**mrpl-49 – Large ribosomal subunit protein mL49, Caenorhabditis elegans [Q21939]**

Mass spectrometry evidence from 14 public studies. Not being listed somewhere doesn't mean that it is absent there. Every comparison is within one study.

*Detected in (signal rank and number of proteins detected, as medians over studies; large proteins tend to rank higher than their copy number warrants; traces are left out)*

- young adult [#1800 of 4900 (1 study)]
- whole organism [#1800 of 4100 (4 studies, 1400 to 2600)]
- gonad [#1400 of 2500 (1 study)]
- L4 larva [#2500 of 6000 (1 study)]
- larva [#1800 of 3300 (1 study)]
- whole body [#2300 of 5200 (5 studies, 1500 to 2900)]
- whole animal [#2900 of 5200 (2 studies, 2300 to 3600)]

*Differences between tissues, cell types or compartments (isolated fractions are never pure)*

- Caenorhabditis elegans | gonad vs intestine, single-worm tissue | 2.4-fold higher (n=6)
- Caenorhabditis elegans | gonad vs intestine, tissue pooled from five worms | 1.6-fold higher (n=4)